== Drosophila melanogaster Uncharacterized protein CG45076 (CG45076) ==

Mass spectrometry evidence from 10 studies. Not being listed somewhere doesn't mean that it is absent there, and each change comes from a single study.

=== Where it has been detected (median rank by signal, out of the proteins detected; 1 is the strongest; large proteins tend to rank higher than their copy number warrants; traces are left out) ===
head [#180 of 4600 (4 studies, 18 to 360)]
prepupa [#260 of 6900 (1 study)]
whole body [#330 of 4900 (2 studies, 170 to 500)]
flight muscle [#230 of 2200 (1 study)]
larva [#440 of 5100 (2 studies, 260 to 630)]
testis [#1500 of 5700 (1 study)]
midgut [#1000 of 2400 (1 study)]